**A0A287TDV8 – Uncharacterized protein in Hordeum vulgare**

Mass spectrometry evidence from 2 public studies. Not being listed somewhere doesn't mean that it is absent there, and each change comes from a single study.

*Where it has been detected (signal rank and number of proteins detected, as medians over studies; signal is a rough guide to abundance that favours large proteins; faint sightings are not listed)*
- shoot	rank 420 of 1800 (1 study)
- root	rank 460 of 1900 (1 study)
- root tip	rank 2100 of 3900 (1 study)